Prephenic acid

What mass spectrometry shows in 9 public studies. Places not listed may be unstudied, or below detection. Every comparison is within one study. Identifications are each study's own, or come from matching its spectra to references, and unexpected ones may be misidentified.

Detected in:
• liver (Mus musculus)	2 studies
• urine (Homo sapiens)	1 study
• MIA PaCa-2 cells (Homo sapiens)	1 study
• cecal contents (Mus musculus)	1 study
• heart (Mus musculus)	1 study
• infected red blood cells (Plasmodium falciparum with Homo sapiens)	1 study
• cultured cells (Saccharomyces cerevisiae)	1 study
• cultured cells (Streptococcus gordonii)	1 study
• cultured cells (Streptococcus mutans)	1 study
• cultured cells (Streptococcus oralis)	1 study

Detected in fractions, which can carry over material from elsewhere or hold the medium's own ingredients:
• culture medium (Mus musculus)	1 study

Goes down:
• Cox10 knockout vs Cox10 floxed control [liver of adult mice with AAV-mediated hepatocyte Cox10 deletion or floxed controls]: 2.1× (n=5)